PF3D7_1332200, Uncharacterized protein in Plasmodium falciparum

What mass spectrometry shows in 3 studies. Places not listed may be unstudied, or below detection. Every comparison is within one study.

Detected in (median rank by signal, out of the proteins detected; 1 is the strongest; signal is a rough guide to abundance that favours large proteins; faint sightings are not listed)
cultured cells (Plasmodium falciparum with Homo sapiens) | rank 830 of 2500 (1 study)
cultured cells | rank 1500 of 3800 (2 studies)
gametocytes | rank 2000 of 4300 (1 study)